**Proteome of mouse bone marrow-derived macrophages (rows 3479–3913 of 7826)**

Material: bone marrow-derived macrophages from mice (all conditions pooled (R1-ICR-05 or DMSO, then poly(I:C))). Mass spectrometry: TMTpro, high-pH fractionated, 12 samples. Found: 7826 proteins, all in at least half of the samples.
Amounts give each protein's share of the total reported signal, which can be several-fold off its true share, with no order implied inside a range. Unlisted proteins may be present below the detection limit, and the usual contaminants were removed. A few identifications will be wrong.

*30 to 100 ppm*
- Abcb10, ATP-binding cassette sub-family B member 10, mitochondrial
- Abhd10, Palmitoyl-protein thioesterase ABHD10, mitochondrial
- Acot13, Acyl-coenzyme A thioesterase 13
- Acsf3, Malonate--CoA ligase ACSF3, mitochondrial
- Acta1, Actin, alpha skeletal muscle
- Actr8, Actin-related protein 8
- Adap2, Arf-GAP with dual PH domain-containing protein 2
- Adi1, Acireductone dioxygenase
- Adpgk, ADP-dependent glucokinase
- Agap3, Arf-GAP with GTPase, ANK repeat and PH domain-containing protein 3
- Agpat3, 1-acyl-sn-glycerol-3-phosphate acyltransferase gamma
- Akt2, RAC-beta serine/threonine-protein kinase
- Alad, Delta-aminolevulinic acid dehydratase
- Alg2, Alpha-1,3/1,6-mannosyltransferase ALG2
- Alkbh5, RNA demethylase ALKBH5
- Anapc2, Anaphase-promoting complex subunit 2
- Anapc4, Anaphase-promoting complex subunit 4
- Ankmy2, Ankyrin repeat and MYND domain-containing protein 2
- Ankrd52, Serine/threonine-protein phosphatase 6 regulatory ankyrin repeat subunit C
- Ap1g2, AP-1 complex subunit gamma-like 2
- Araf, Serine/threonine-protein kinase A-Raf
- Arfip2, Arfaptin-2
- Arhgap5, Rho GTPase-activating protein 5
- Arl3, ADP-ribosylation factor-like protein 3
- Armcx3, Armadillo repeat-containing X-linked protein 3
- Ascc1, Activating signal cointegrator 1 complex subunit 1
- Ash2l, Set1/Ash2 histone methyltransferase complex subunit ASH2
- Asrgl1, Isoaspartyl peptidase/L-asparaginase
- Atf7ip, Activating transcription factor 7-interacting protein 1
- Atg12, Ubiquitin-like protein ATG12
- Atg2a, Autophagy-related protein 2 homolog A
- Atg5, Autophagy protein 5
- Atm, Serine-protein kinase ATM
- Atp13a2, Polyamine-transporting ATPase 13A2
- Atp5f1d, ATP synthase F(1) complex subunit delta, mitochondrial
- Atp6v1g1, V-type proton ATPase subunit G 1
- Auh, Methylglutaconyl-CoA hydratase, mitochondrial
- B2m, Beta-2-microglobulin
- Bccip, BRCA2 and CDKN1A-interacting protein
- Bckdha, 2-oxoisovalerate dehydrogenase subunit alpha, mitochondrial
- Bdh1, D-beta-hydroxybutyrate dehydrogenase, mitochondrial
- Bin3, Bridging integrator 3
- Bloc1s5, Biogenesis of lysosome-related organelles complex 1 subunit 5
- Bltp2, Bridge-like lipid transfer protein family member 2
- Bnip1, Vesicle transport protein SEC20
- Brat1, Integrator complex assembly factor BRAT1
- Brcc3, Lys-63-specific deubiquitinase BRCC36
- Bsg, Basigin
- C1qa, Complement C1q subcomponent subunit A
- C2cd2l, Phospholipid transfer protein C2CD2L
- C2cd5, C2 domain-containing protein 5
- Cand2, Cullin-associated NEDD8-dissociated protein 2
- Capn5, Calpain-5
- Ccdc186, Coiled-coil domain-containing protein 186
- Cd300ld3, CMRF35-like molecule 3
- Cd38, ADP-ribosyl cyclase/cyclic ADP-ribose hydrolase 1
- Cd5l, CD5 antigen-like
- Cdca3, Cell division cycle-associated protein 3
- Cdk12, Cyclin-dependent kinase 12
- Cdk18, Cyclin-dependent kinase 18
- Cdk4, Cyclin-dependent kinase 4
- Cdk9, Cyclin-dependent kinase 9
- Cebpb, CCAAT/enhancer-binding protein beta
- Cers6, Ceramide synthase 6
- Cfap20, Cilia- and flagella-associated protein 20
- Cfl2, Cofilin-2
- Chst14, Carbohydrate sulfotransferase 14
- Chtf18, Chromosome transmission fidelity protein 18 homolog
- Ciapin1, Anamorsin
- Ckap2, Cytoskeleton-associated protein 2
- Clpb, Mitochondrial disaggregase
- Clpp, ATP-dependent Clp protease proteolytic subunit, mitochondrial
- Clspn, Claspin
- Cmc2, COX assembly mitochondrial protein 2 homolog
- Cmip, C-Maf-inducing protein
- Cnnm3, Metal transporter CNNM3
- Col3a1, Collagen alpha-1(III) chain
- Col6a1, Collagen alpha-1(VI) chain
- Commd1, COMM domain-containing protein 1
- Cops7b, COP9 signalosome complex subunit 7b
- Cops8, COP9 signalosome complex subunit 8
- Coq8b, Atypical kinase COQ8B, mitochondrial
- Cox7c, Cytochrome c oxidase subunit 7C, mitochondrial
- Crocc, Rootletin
- Cryz, Quinone oxidoreductase
- Cst3, Cystatin-C
- Ctbp2, C-terminal-binding protein 2
- Cwc25, Pre-mRNA-splicing factor CWC25 homolog
- Cwc27, Spliceosome-associated protein CWC27 homolog
- Czib, CXXC motif containing zinc binding protein
- Dap3, Small ribosomal subunit protein mS29
- Ddx56, Probable ATP-dependent RNA helicase DDX56
- Dffa, DNA fragmentation factor subunit alpha
- Dhodh, Dihydroorotate dehydrogenase (quinone), mitochondrial
- Dnaja3, DnaJ homolog subfamily A member 3, mitochondrial
- Dnajc16, DnaJ homolog subfamily C member 16
- Dnajc17, DnaJ homolog subfamily C member 17
- Dnajc5, DnaJ homolog subfamily C member 5
- Dock5, Dedicator of cytokinesis protein 5
- Dpep2, Dipeptidase 2
- Dph5, Diphthine methyl ester synthase
- Eci2, Enoyl-CoA delta isomerase 2
- Ecm1, Extracellular matrix protein 1
- Eepd1, Endonuclease/exonuclease/phosphatase family domain-containing protein 1
- Ehhadh, Peroxisomal bifunctional enzyme
- Eif1, Eukaryotic translation initiation factor 1
- Eif4e2, Eukaryotic translation initiation factor 4E type 2
- Elf1, ETS-related transcription factor Elf-1
- Ell, RNA polymerase II elongation factor ELL
- Eloc, Elongin-C
- Elp4, Elongator complex protein 4
- Emc10, ER membrane protein complex subunit 10
- Emd, Emerin
- Emilin2, EMILIN-2
- Engase, Cytosolic endo-beta-N-acetylglucosaminidase
- Entpd1, Ectonucleoside triphosphate diphosphohydrolase 1
- Epsti1, Epithelial-stromal interaction protein 1
- Ercc3, General transcription and DNA repair factor IIH helicase/translocase subunit XPB
- Ercc4, DNA repair endonuclease XPF
- Ergic1, Endoplasmic reticulum-Golgi intermediate compartment protein 1
- Evi2b, Protein EVI2B
- Evi5, Ecotropic viral integration site 5 protein
- Exosc7, Exosome complex exonuclease RRP42
- Ezh2, Histone-lysine N-methyltransferase EZH2
- Fads1, Acyl-CoA (8-3)-desaturase
- Fam20b, Glycosaminoglycan xylosylkinase
- Fbxo6, F-box only protein 6
- Fbxw11, F-box/WD repeat-containing protein 11
- Fermt2, Fermitin family homolog 2
- Fibp, Acidic fibroblast growth factor intracellular-binding protein
- Fig4, Polyphosphoinositide phosphatase
- Flad1, FAD synthase
- Gabarapl2, Gamma-aminobutyric acid receptor-associated protein-like 2
- Gba2, Non-lysosomal glucosylceramidase
- Gbe1, 1,4-alpha-glucan-branching enzyme
- Gdap2, Ganglioside-induced differentiation-associated protein 2
- Get4, Golgi to ER traffic protein 4 homolog
- Ggct, Gamma-glutamylcyclotransferase
- Ggcx, Vitamin K-dependent gamma-carboxylase
- Gins4, DNA replication complex GINS protein SLD5
- Git1, ARF GTPase-activating protein GIT1
- Glipr2, Golgi-associated plant pathogenesis-related protein 1
- Gmnn, Geminin
- Gng2, Guanine nucleotide-binding protein G(I)/G(S)/G(O) subunit gamma-2
- Gnpda2, Glucosamine-6-phosphate deaminase 2
- Gpatch11, G patch domain-containing protein 11
- Gpx1, Glutathione peroxidase 1
- Grsf1, G-rich sequence factor 1
- Gsk3a, Glycogen synthase kinase-3 alpha
- Gtf3c5, General transcription factor 3C polypeptide 5
- Gxylt1, Glucoside xylosyltransferase 1
- H1-3, Histone H1.3
- H3-3a, Histone H3.3
- Hagh, Hydroxyacylglutathione hydrolase, mitochondrial
- Haus1, HAUS augmin-like complex subunit 1
- Haus3, HAUS augmin-like complex subunit 3
- Haus7, HAUS augmin-like complex subunit 7
- Haus8, HAUS augmin-like complex subunit 8
- Hebp1, Heme-binding protein 1
- Hgsnat, Heparan-alpha-glucosaminide N-acetyltransferase
- Hint2, Adenosine 5'-monophosphoramidase HINT2
- Hmga2, High mobility group protein HMGI-C
- Homer3, Homer protein homolog 3
- Hps3, BLOC-2 complex member HPS3
- Hscb, Iron-sulfur cluster co-chaperone protein HscB
- Hsdl1, Inactive hydroxysteroid dehydrogenase-like protein 1
- Hspa13, Heat shock 70 kDa protein 13
- Hycc1, Hyccin
- Iah1, Isoamyl acetate-hydrolyzing esterase 1 homolog
- Idua, Alpha-L-iduronidase
- Igf2bp2, Insulin-like growth factor 2 mRNA-binding protein 2
- Ikbip, Inhibitor of nuclear factor kappa-B kinase-interacting protein
- Il1rn, Interleukin-1 receptor antagonist protein
- Impact, Protein IMPACT
- Inpp5f, Phosphatidylinositide phosphatase SAC2
- Insr, Insulin receptor
- Ints2, Integrator complex subunit 2
- Ints7, Integrator complex subunit 7
- Ints8, Integrator complex subunit 8
- Ipo8, Importin-8
- Irf8, Interferon regulatory factor 8
- Isoc1, Isochorismatase domain-containing protein 1
- Itga1, Integrin alpha-1
- Itgal, Integrin alpha-L
- Jpt1, Jupiter microtubule associated homolog 1
- Kif13a, Kinesin-like protein KIF13A
- Klc2, Kinesin light chain 2
- Kpna6, Importin subunit alpha-7
- Kyat3, Kynurenine--oxoglutarate transaminase 3
- Lamtor5, Ragulator complex protein LAMTOR5
- Lilrb4a, Leukocyte immunoglobulin-like receptor subfamily B member 4A
- Llgl1, Lethal(2) giant larvae protein homolog 1
- Lmbrd2, G-protein coupled receptor-associated protein LMBRD2
- Lmf2, Lipase maturation factor 2
- Lrrc57, Leucine-rich repeat-containing protein 57
- Ly86, Lymphocyte antigen 86
- Lztfl1, Leucine zipper transcription factor-like protein 1
- Mak16, Protein MAK16 homolog
- Man1a2, Mannosyl-oligosaccharide 1,2-alpha-mannosidase IB
- Map3k4, Mitogen-activated protein kinase kinase kinase 4
- Marf1, Meiosis regulator and mRNA stability factor 1
- Mark2, Serine/threonine-protein kinase MARK2
- Mat2b, Methionine adenosyltransferase 2 subunit beta
- Mavs, Mitochondrial antiviral-signaling protein
- Max, Protein max
- Mcub, Calcium uniporter regulatory subunit MCUb, mitochondrial
- Med12, Mediator of RNA polymerase II transcription subunit 12
- Med17, Mediator of RNA polymerase II transcription subunit 17
- Melk, Maternal embryonic leucine zipper kinase
- Mfn1, Mitofusin-1
- Mgat2, Alpha-1,6-mannosyl-glycoprotein 2-beta-N-acetylglucosaminyltransferase
- Mib1, E3 ubiquitin-protein ligase MIB1
- Micos13, MICOS complex subunit MIC13
- Mink1, Misshapen-like kinase 1
- Mipep, Mitochondrial intermediate peptidase
- Mob4, MOB-like protein phocein
- Mpc2, Mitochondrial pyruvate carrier 2
- Mrpl17, Large ribosomal subunit protein bL17m
- Mrpl2, Large ribosomal subunit protein uL2m
- Mrpl41, Large ribosomal subunit protein mL41
- Mrpl46, Large ribosomal subunit protein mL46
- Mrpl47, Large ribosomal subunit protein uL29m
- Mrpl9, Large ribosomal subunit protein bL9m
- Mrps28, Small ribosomal subunit protein bS1m
- Mrps6, Small ribosomal subunit protein bS6m
- Msto1, Protein misato homolog 1
- Mt1, Metallothionein-1
- Mta1, Metastasis-associated protein MTA1
- Mtch1, Mitochondrial carrier homolog 1
- Mtco2, Cytochrome c oxidase subunit 2
- Mtif2, Translation initiation factor IF-2, mitochondrial
- Naa35, N-alpha-acetyltransferase 35, NatC auxiliary subunit
- Nadk, NAD kinase
- Nadk2, NAD kinase 2, mitochondrial
- Naprt, Nicotinate phosphoribosyltransferase
- Nat2, Arylamine N-acetyltransferase 2
- Nde1, Nuclear distribution protein nudE homolog 1
- Ndufa12, NADH dehydrogenase [ubiquinone] 1 alpha subcomplex subunit 12
- Ndufaf2, NADH dehydrogenase [ubiquinone] 1 alpha subcomplex assembly factor 2
- Ndufaf7, Protein arginine methyltransferase NDUFAF7, mitochondrial
- Ndufs6, NADH dehydrogenase [ubiquinone] iron-sulfur protein 6, mitochondrial
- Ndufv3, NADH dehydrogenase [ubiquinone] flavoprotein 3, mitochondrial
- Necap1, Adaptin ear-binding coat-associated protein 1
- Nedd1, Protein NEDD1
- Nelfcd, Negative elongation factor D
- Nelfe, Negative elongation factor E
- Neu1, Sialidase-1
- Nf1, Neurofibromin
- Nfu1, NFU1 iron-sulfur cluster scaffold homolog, mitochondrial
- Ninj1, Ninjurin-1
- Nol8, Nucleolar protein 8
- Nop9, Nucleolar protein 9
- Npepl1, Probable aminopeptidase NPEPL1
- Nsd1, Histone-lysine N-methyltransferase, H3 lysine-36 specific
- Nsrp1, Nuclear speckle splicing regulatory protein 1
- Nudt14, Uridine diphosphate glucose pyrophosphatase NUDT14
- Oas2, 2'-5'-oligoadenylate synthase 2
- Oasl1, 2'-5'-oligoadenylate synthase-like protein 1
- Osbpl2, Oxysterol-binding protein-related protein 2
- Oxa1l, Mitochondrial inner membrane protein OXA1L
- P2rx4, P2X purinoceptor 4
- Pacs2, Phosphofurin acidic cluster sorting protein 2
- Padi2, Protein-arginine deiminase type-2
- Pafah2, Platelet-activating factor acetylhydrolase 2, cytoplasmic
- Pald1, Paladin
- Parp2, Poly [ADP-ribose] polymerase 2
- Patl1, Protein PAT1 homolog 1
- Paxbp1, PAX3- and PAX7-binding protein 1
- Pcbd2, Pterin-4-alpha-carbinolamine dehydratase 2
- Pctp, Phosphatidylcholine transfer protein
- Pdzd8, PDZ domain-containing protein 8
- Pex19, Peroxisomal biogenesis factor 19
- Pgghg, Protein-glucosylgalactosylhydroxylysine glucosidase
- Phpt1, 14 kDa phosphohistidine phosphatase
- Pip5k1c, Phosphatidylinositol 4-phosphate 5-kinase type-1 gamma
- Pkn2, Serine/threonine-protein kinase N2
- Pla2g15, Lysosomal phospholipase A and acyltransferase
- Plekhg3, Pleckstrin homology domain-containing family G member 3
- Plgrkt, Plasminogen receptor (KT)
- Plk1, Serine/threonine-protein kinase PLK1
- Pnisr, Arginine/serine-rich protein PNISR
- Pnpla6, Patatin-like phospholipase domain-containing protein 6
- Pnpla7, Patatin-like phospholipase domain-containing protein 7
- Pofut1, GDP-fucose protein O-fucosyltransferase 1
- Pole, DNA polymerase epsilon catalytic subunit A
- Pole3, DNA polymerase epsilon subunit 3
- Polr1b, DNA-directed RNA polymerase I subunit RPA2
- Polr2h, DNA-directed RNA polymerases I, II, and III subunit RPABC3
- Ppfia2, Liprin-alpha-2
- Ppie, Peptidyl-prolyl cis-trans isomerase E
- Ppm1f, Protein phosphatase 1F
- Prkar2b, cAMP-dependent protein kinase type II-beta regulatory subunit
- Prkra, Interferon-inducible double-stranded RNA-dependent protein kinase activator A
- Pros1, Vitamin K-dependent protein S
- Prpf18, Pre-mRNA-splicing factor 18
- Prpf38b, Pre-mRNA-splicing factor 38B
- Psmb9, Proteasome subunit beta type-9
- Psmd10, 26S proteasome non-ATPase regulatory subunit 10
- Ptdss1, Phosphatidylserine synthase 1
- Pycr3, Pyrroline-5-carboxylate reductase 3
- Pym1, Partner of Y14 and mago
- Q8K039, Uncharacterized protein KIAA1143 homolog
- Q9CWU4, UPF0690 protein C1orf52 homolog
- Rab7b, Ras-related protein Rab-7b
- Rad23a, UV excision repair protein RAD23 homolog A
- Rala, Ras-related protein Ral-A
- Ranbp9, Ran-binding protein 9
- Rap1a, Ras-related protein Rap-1A
- Rasa2, Ras GTPase-activating protein 2
- Rbm34, RNA-binding protein 34
- Rbm4, RNA-binding protein 4
- Rchy1, RING finger and CHY zinc finger domain-containing protein 1
- Rcl1, RNA 3'-terminal phosphate cyclase-like protein
- Rdh14, Retinol dehydrogenase 14
- Rer1, Protein RER1
- Rgs10, Regulator of G-protein signaling 10
- Rhot1, Mitochondrial Rho GTPase 1
- Riok1, Serine/threonine-protein kinase RIO1
- Riok3, Serine/threonine-protein kinase RIO3
- Rmnd5a, E3 ubiquitin-protein ligase RMND5A
- Rnaseh2c, Ribonuclease H2 subunit C
- Rpa2, Replication protein A 32 kDa subunit
- Rpa3, Replication protein A 14 kDa subunit
- Rreb1, Ras-responsive element-binding protein 1
- Rsad2, S-adenosylmethionine-dependent nucleotide dehydratase RSAD2
- Rtf2, Replication termination factor 2
- Rwdd4, RWD domain-containing protein 4
- Sap30bp, SAP30-binding protein
- Sbf2, Myotubularin-related protein 13
- Sbno1, Protein strawberry notch homolog 1
- Scin, Scinderin
- Sdad1, Protein SDA1 homolog
- Sec61a1, Protein transport protein Sec61 subunit alpha isoform 1
- Sec61b, Protein transport protein Sec61 subunit beta
- Senp3, Sentrin-specific protease 3
- Senp7, Sentrin-specific protease 7
- Sepsecs, O-phosphoseryl-tRNA(Sec) selenium transferase
- Sfxn3, Sideroflexin-3
- Sgpp1, Sphingosine-1-phosphate phosphatase 1
- Sh3bp2, SH3 domain-binding protein 2
- Shoc2, Leucine-rich repeat protein SHOC-2
- Sipa1l1, Signal-induced proliferation-associated 1-like protein 1
- Slc1a5, Neutral amino acid transporter B(0)
- Slc23a2, Solute carrier family 23 member 2
- Slc25a22, Mitochondrial glutamate carrier 1
- Slc30a9, Proton-coupled zinc antiporter SLC30A9, mitochondrial
- Slc37a2, Glucose-6-phosphate exchanger SLC37A2
- Slc38a2, Sodium-coupled neutral amino acid symporter 2
- Slc44a2, Choline transporter-like protein 2
- Slc9a1, Sodium/hydrogen exchanger 1
- Slfn8, Schlafen family member 8
- Smad2, Mothers against decapentaplegic homolog 2
- Smad4, Mothers against decapentaplegic homolog 4
- Smarca2, SWI/SNF-related matrix-associated actin-dependent regulator of chromatin subfamily A member 2
- Smarcal1, SWI/SNF-related matrix-associated actin-dependent regulator of chromatin subfamily A-like protein 1
- Smyd5, Protein-lysine N-trimethyltransferase SMYD5
- Snapin, SNARE-associated protein Snapin
- Snx13, Sorting nexin-13
- Sos1, Son of sevenless homolog 1
- Spdl1, Protein Spindly
- Spg7, Mitochondrial inner membrane m-AAA protease component paraplegin
- Spn, Leukosialin
- Spryd7, SPRY domain-containing protein 7
- Srpk2, SRSF protein kinase 2
- Stambpl1, AMSH-like protease
- Stard3, StAR-related lipid transfer protein 3
- Stk11ip, Serine/threonine-protein kinase 11-interacting protein
- Sumo3, Small ubiquitin-related modifier 3
- Supv3l1, ATP-dependent RNA helicase SUPV3L1, mitochondrial
- Surf1, Surfeit locus protein 1
- Syn1, Synapsin-1
- Synj2bp, Synaptojanin-2-binding protein
- Taf5, Transcription initiation factor TFIID subunit 5
- Tank, TRAF family member-associated NF-kappa-B activator
- Tbl1x, F-box-like/WD repeat-containing protein TBL1X
- Tbl1xr1, F-box-like/WD repeat-containing protein TBL1XR1
- Tfe3, Transcription factor E3
- Tgfb1, Transforming growth factor beta-1 proprotein
- Tgtp2, T-cell-specific guanine nucleotide triphosphate-binding protein 2
- Thada, tRNA (32-2'-O)-methyltransferase regulator THADA
- Them6, Protein THEM6
- Thoc7, THO complex subunit 7 homolog
- Thumpd3, tRNA (guanine(6)-N(2))-methyltransferase THUMP3
- Tiam1, Rho guanine nucleotide exchange factor TIAM1
- Tm9sf1, Transmembrane 9 superfamily member 1
- Tma7, Translation machinery-associated protein 7
- Tmed4, Transmembrane emp24 domain-containing protein 4
- Tmem106a, Transmembrane protein 106A
- Tmem30a, Cell cycle control protein 50A
- Tmem33, Transmembrane protein 33
- Tmx4, Thioredoxin-related transmembrane protein 4
- Tnfaip2, Tumor necrosis factor alpha-induced protein 2
- Tnfaip3, Tumor necrosis factor alpha-induced protein 3
- Toe1, Target of EGR1 protein 1
- Tom1l2, TOM1-like protein 2
- Tomm5, Mitochondrial import receptor subunit TOM5 homolog
- Topbp1, DNA topoisomerase 2-binding protein 1
- Tor1aip2, Torsin-1A-interacting protein 2
- Tor1b, Torsin-1B
- Trabd, TraB domain-containing protein
- Trappc13, Trafficking protein particle complex subunit 13
- Trappc4, Trafficking protein particle complex subunit 4
- Trappc9, Trafficking protein particle complex subunit 9
- Trem2, Triggering receptor expressed on myeloid cells 2
- Triap1, TP53-regulated inhibitor of apoptosis 1
- Trim32, E3 ubiquitin-protein ligase TRIM32
- Trim41, E3 ubiquitin-protein ligase TRIM41
- Tsr1, Pre-rRNA-processing protein TSR1 homolog
- Ttc38, Tetratricopeptide repeat protein 38
- Ttk, Dual specificity protein kinase TTK
- Ttn, Titin
- Ttyh3, Protein tweety homolog 3
- Txnip, Thioredoxin-interacting protein
- Tyk2, Non-receptor tyrosine-protein kinase TYK2
- Uap1, UDP-N-acetylhexosamine pyrophosphorylase
- Ube3c, Ubiquitin-protein ligase E3C
- Uck1, Uridine-cytidine kinase 1
- Uckl1, Uridine-cytidine kinase-like 1
- Unc119, Protein unc-119 homolog A
- Uqcrh, Cytochrome b-c1 complex subunit 6, mitochondrial
- Uqcrq, Cytochrome b-c1 complex subunit 8
- Usp34, Ubiquitin carboxyl-terminal hydrolase 34
- Vamp8, Vesicle-associated membrane protein 8
- Vars2, Valine--tRNA ligase, mitochondrial
- Vma12, Vacuolar ATPase assembly protein VMA12
- Vps25, Vacuolar protein-sorting-associated protein 25
- Vsir, V-type immunoglobulin domain-containing suppressor of T-cell activation
- Wdr45, WD repeat domain phosphoinositide-interacting protein 4
- Wdr76, WD repeat-containing protein 76
- Wiz, Protein Wiz
- Xrcc1, DNA repair protein XRCC1
- Yars2, Tyrosine--tRNA ligase, mitochondrial
- Yif1b, Protein YIF1B
- Znf516, Zinc finger protein 516
- Znf622, Cytoplasmic 60S subunit biogenesis factor ZNF622